## FGF19 Fibroblast growth factor 19, Homo sapiens

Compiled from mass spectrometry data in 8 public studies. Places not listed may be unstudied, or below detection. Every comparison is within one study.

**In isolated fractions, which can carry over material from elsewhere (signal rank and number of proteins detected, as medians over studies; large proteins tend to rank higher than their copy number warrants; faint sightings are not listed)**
HT-29 cells, culture medium | no. 100 of 2200 (1 study)
SW480 cells, culture medium | no. 240 of 3700 (2 studies, 28 to 460)
HCT116 cells, culture medium | no. 260 of 2400 (2 studies, 180 to 340)
LN-308 cells, culture medium | no. 180 of 1100 (1 study)
LoVo cells, culture medium | no. 400 of 2100 (1 study)
induced pluripotent stem cells, culture medium | no. 410 of 1600 (1 study)
Man-13 embryonic stem cells, culture medium | no. 550 of 2300 (1 study)
SW480 cells, extracellular vesicles | no. 520 of 2000 (1 study)

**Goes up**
25 µM mitragynine (24 h) vs DMSO vehicle [human HT-29 colorectal adenocarcinoma cells]: 1.6× (n=5)
1 mM FAC vs untreated [human Huh7 hepatoma cells]: 1.7× (n=4)
10 mM FAC vs untreated [human Huh7 hepatoma cells]: 3.7× (n=4)
1 mM FAC with copper vs untreated [human Huh7 hepatoma cells]: 2× (n=4)
10 mM FAC with copper vs untreated [human Huh7 hepatoma cells]: 2.6× (n=4)